## PC Pyruvate carboxylase, Chlorocebus sabaeus

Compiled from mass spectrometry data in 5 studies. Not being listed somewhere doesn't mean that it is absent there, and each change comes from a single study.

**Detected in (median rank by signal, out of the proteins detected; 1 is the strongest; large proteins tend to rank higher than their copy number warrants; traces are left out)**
Vero E6 cells  no. 750 of 5100 (2 studies, 740 to 760)
Vero E6 cells (Chlorocebus sabaeus with Severe acute respiratory syndrome coronavirus 2)  no. 830 of 4300 (4 studies, 690 to 1100)
COS-7 cells  no. 2400 of 7900 (1 study)